Tmem67 Meckelin in Rattus norvegicus

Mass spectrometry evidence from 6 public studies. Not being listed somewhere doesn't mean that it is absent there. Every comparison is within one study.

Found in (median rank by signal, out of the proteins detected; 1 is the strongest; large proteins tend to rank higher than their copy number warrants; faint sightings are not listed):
* cultured neuronal cells [#130 of 6300 (1 study)]
* bone marrow mesenchymal stromal cells [#3400 of 7300 (1 study)]
* neurointermediate lobe of pituitary [#3600 of 7400 (2 studies, 3200 to 4000)]
* heart primordium [#4800 of 7200 (1 study)]

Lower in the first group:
* 3 days of differentiation vs undifferentiated myoblasts — membrane-enriched fraction of rat L6 myoblast cell line differentiated into myotubes — 1.7× (n=3)
* 7-day myotubes vs undifferentiated myoblasts — membrane-enriched fraction of rat L6 myoblast cell line differentiated into myotubes — 1.8× (n=3)